Mytilus galloprovincialis MGAL_10B048303 Citrate synthase [A0A8B6C153]

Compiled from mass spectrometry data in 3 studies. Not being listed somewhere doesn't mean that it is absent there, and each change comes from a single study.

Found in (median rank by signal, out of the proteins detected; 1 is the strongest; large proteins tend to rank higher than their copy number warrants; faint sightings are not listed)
- oocytes [#43 of 2700 (1 study)]
- gill [#120 of 3600 (1 study)]
- hemocytes [#120 of 1100 (1 study)]